Danio rerio syt5a Synaptotagmin Va

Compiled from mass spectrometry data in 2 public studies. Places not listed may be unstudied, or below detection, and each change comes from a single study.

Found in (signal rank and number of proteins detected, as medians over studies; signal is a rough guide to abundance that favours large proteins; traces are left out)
eye; #380 of 2700 (1 study)
larva; #2900 of 6000 (1 study)

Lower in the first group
bbs1 knockout vs wild type — whole eyes of adult zebrafish — 1.8-fold (n=4)